Grip2 – Glutamate receptor-interacting protein 2, Mus musculus

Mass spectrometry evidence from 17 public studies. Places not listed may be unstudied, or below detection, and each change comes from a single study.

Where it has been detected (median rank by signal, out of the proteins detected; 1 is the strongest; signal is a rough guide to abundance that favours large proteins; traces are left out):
calvaria [no. 1700 of 4600 (1 study)]
olfactory bulb [no. 2000 of 3600 (1 study)]
cortical neurons [no. 3300 of 8600 (1 study)]
thoracic aorta [no. 3400 of 7900 (1 study)]
brain [no. 3500 of 8300 (3 studies, 2700 to 3700)]
primary neurons [no. 3800 of 9200 (1 study)]
midbrain [no. 2900 of 5100 (1 study)]
striatum [no. 3000 of 5100 (1 study)]
cerebral cortex [no. 4100 of 8600 (1 study)]
heart [no. 3300 of 4900 (1 study)]
thalamus [no. 4500 of 8800 (1 study)]
pelvis [no. 4000 of 6100 (1 study)]
prefrontal cortex [no. 4100 of 6400 (1 study)]
hippocampus [no. 4800 of 7300 (3 studies, 4500 to 5100)]
kidney [no. 6600 of 11000 (1 study)]
liver [no. 6600 of 11000 (1 study)]

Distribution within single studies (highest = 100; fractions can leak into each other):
brain 100, kidney 42, liver 41

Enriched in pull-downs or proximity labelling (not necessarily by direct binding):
GFP-liprin-α1 pull-down vs GFP alone, basal glucose — anti-GFP pull-downs from mouse MIN6 cells expressing GFP-liprin-α1 vs anti-GFP pull-downs from mouse MIN6 cells expressing GFP — quantified only in Liprin basal (n=3)

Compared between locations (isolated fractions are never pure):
kidney vs brain — Mus musculus — 2.4-fold lower (n=2)
liver vs brain — Mus musculus — 2.5-fold lower (n=2)